Title: Prpf39, Pre-mRNA-processing factor 39, Rattus norvegicus [D4A5S9]

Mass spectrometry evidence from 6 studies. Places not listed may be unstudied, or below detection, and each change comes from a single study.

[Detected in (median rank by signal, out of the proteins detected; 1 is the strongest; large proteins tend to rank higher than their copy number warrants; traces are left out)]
- heart primordium [no. 3000 of 7200 (1 study)]
- primitive heart tube [no. 3400 of 7100 (1 study)]
- bone marrow mesenchymal stromal cells [no. 3700 of 7300 (1 study)]
- cultured neuronal cells [no. 4000 of 6300 (1 study)]
- NR8383 cells [no. 4200 of 6000 (1 study)]
- neurointermediate lobe of pituitary [no. 4800 of 7800 (1 study)]
- INS-1E cells [no. 5500 of 10000 (1 study)]

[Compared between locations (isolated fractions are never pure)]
- membrane fraction vs total lysate [Rattus norvegicus INS-1E cells]: 3.3× lower (n=3)